**Toxoplasma gondii Transmembrane protein (TGGT1_254470)**

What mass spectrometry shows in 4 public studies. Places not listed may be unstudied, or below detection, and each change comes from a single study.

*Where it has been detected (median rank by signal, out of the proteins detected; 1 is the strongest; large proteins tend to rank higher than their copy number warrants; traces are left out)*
* tachyzoites | #630 of 4800 (2 studies, 580 to 680)
* cultured cells | #650 of 2600 (1 study)

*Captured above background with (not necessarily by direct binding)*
* anti-HA pull-downs from human foreskin fibroblasts infected with Toxoplasma gondii RH strain; HCE1-HA pull-down vs untagged RH control pull-down: quantified only in HCE1-HA (n=2)